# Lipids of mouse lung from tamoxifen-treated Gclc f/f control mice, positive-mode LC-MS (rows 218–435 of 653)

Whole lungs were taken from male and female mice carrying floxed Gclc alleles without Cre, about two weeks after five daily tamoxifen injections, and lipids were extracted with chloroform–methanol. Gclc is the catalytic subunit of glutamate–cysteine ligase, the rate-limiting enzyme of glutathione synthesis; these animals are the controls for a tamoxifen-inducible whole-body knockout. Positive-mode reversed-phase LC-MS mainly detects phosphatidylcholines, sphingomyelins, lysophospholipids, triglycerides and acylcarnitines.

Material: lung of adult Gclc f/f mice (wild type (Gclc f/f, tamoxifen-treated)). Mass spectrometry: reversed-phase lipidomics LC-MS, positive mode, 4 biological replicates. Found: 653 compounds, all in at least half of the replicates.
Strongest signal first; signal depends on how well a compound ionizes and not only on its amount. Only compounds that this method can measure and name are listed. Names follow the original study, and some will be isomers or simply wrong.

PC O-37:8
PC 42:3
AHexCer 41:2;3O
Cer 18:1;O2/23:0
PC O-33:1
NAE 18:0
AHexCer 44:2;3O
DG 16:0_22:6
SM 36:4;O3
PE P-18:0_20:1
PC O-42:5
PC O-40:8
PC O-34:5
LPC 20:0
PE 16:0_16:0
TG 16:0_18:0_18:0
TG 12:0_16:0_18:3
CAR 6:0
SM 19:1;2O/21:2
PC 39:4
TG 8:0_16:0_18:1
NAE 22:4
HexCer 18:1;O2/16:0
PC O-33:2
PC 37:1
PC 39:6
PC 33:4
DG 16:0_18:2
CAR 12:0
PC O-39:6
PC 39:5
PC 18:0
Cer 18:0;O2/16:0
LPC 19:0
PE 38:1
PE P-18:2_18:2
HexCer 18:1;O2/24:0
PC O-36:0
Cer 18:2;O2/22:0
Cer 18:0;O3/24:0
PE P-20:0_18:2
TG 16:0_16:0_17:0
PC O-32:2
NAE 20:1
PC O-32:4
Cer 18:1;O2/26:0
LPC 22:0
PE P-16:0_16:1
PC 31:2
PC 30:3
PE P-17:0_20:4
LPC 14:0
TG 15:0_16:1_18:2
TG 14:0_14:0_16:0
PC 42:2
LPC 20:3
NAE 19:0
Cer 18:0;O2/24:0
PC O-38:10
PC O-42:11
LPE 18:2
PE 38:2
PE 38:7
PC O-33:5
PC 35:0
CoQ10
SM 44:2;2O
PS 34:2
PC O-38:3
PC 42:1
SM 45:2;3O
NAE 15:0
TG 15:0_16:0_16:1
TG 15:0_16:0_16:0
TG 8:0_18:1_18:2
PE 36:3
PE 42:5
ST 24:1;O3;T/28:4
LPC 15:0
TG 12:0_14:0_16:0
SM 36:2;O3
TG 15:0_16:0_18:3
PC O-39:8
PC O-38:9
PC O-37:6
PE P-17:0_18:1
HexCer 18:1;O2/22:0;O
PC O-35:9
HexCer 17:2;O3/22:0;O
PC 37:3
SM 42:0;2O
PC O-35:6
NAE 18:3
HexCer 18:1;O2/24:0;O
PE 34:0
SM 37:2;O2
PC O-31:2
PC O-34:4
PC 42:7
DG 16:0_22:5
AHexCer 37:2;3O
LPC 20:1
PC O-37:10
PC O-35:2
TG 16:0_18:1_18:2
LPE O-18:2
SM 17:0;O2/17:1
SM 35:2;O3
CAR 24:0
Cer 44:4;O4
SM 39:2;2O
PC O-40:11
PC O-39:10
DG 18:0_22:5
PC O-39:9
PE P-17:0_22:5
SM 34:2;O3
PC O-31:0
SM 36:3;O3
NAE 20:2
PC O-37:5
DG 16:0_20:4
PC O-41:10
CAR 8:0
PC 39:8
PC O-42:10
PC O-33:4
PC O-35:8
PC 44:7
SM 20:2;O2/16:0
Cer 18:2;O2/24:2
SM 36:1;O3
SM 18:0;O2/18:1
PE 37:4
PE 40:4
CAR 18:3
TG 17:0_18:1_15:1;1O
PE 38:3
PC O-39:7
SM 42:2;3O
LPC 20:2
TG 14:0_15:0_18:2
SM 43:2;2O
NAE 22:5
PE P-16:1_20:4
Cer 18:0;O2/18:0
PE 32:2
Cer 18:1;O2/12:0
PC O-42:6
TG 16:0_16:0_16:4
PC O-40:2
PC O-38:1
NAE 16:1
SM 18:1;2O/24:2
CAR 10:0
LPC 20:5
DG 18:0_18:2
SM 43:1;2O
Cer 18:1;O2/25:0
Cer 18:1;O2/24:0;O
Cer 18:1;O2/26:1
LPE 22:4
DMPE 34:2
TG 8:0_16:0_16:0
CAR 16:2
LPC 24:1
PC 38:0
DG 18:1_22:6
Cer 18:0;O2/22:0
SM 38:1;O2
PC O-37:3
PC 38:8
SM 37:0;O2
NAE 13:1
TG 16:0_16:0_16:1;1O
Cer 18:2;O2/23:0
SM 41:3;2O
SM 38:3;O3
CerP 18:1;O2/24:1
PC O-39:4
PE P-15:0_20:4
HexCer 18:1;O2/22:0
SM 14:2;2O/26:1
NAE 21:4
CAR 20:5
SM 42:4;3O
PC 16:0
TG 16:0_16:0_16:3
TG 12:0_18:2_18:3
NAE 17:0
LPC 22:5
SM 43:1;3O
HexCer 18:1;O2/24:1
Cer 18:1;O2/25:0;O
PC O-40:10
DG 18:1_18:1
PC 40:0
TG 14:0_14:0_18:2
AHexCer 42:2;3O
Cer 18:0;O2/17:0;O
PC O-37:7
LPC 23:0
SM 35:2;O2
LPC 18:3
DG 18:0_22:4
AHexCer 42:1;3O
PC O-34:7
CAR 20:2
PC 39:2
Cer 18:0;O2/20:0
PC O-37:1
PE 41:6
Cer 44:3;O4
DG 16:0_22:4
Cer 22:0;O2/18:0;O
TG 14:0_16:0_17:0
CAR 15:0
PC 32:4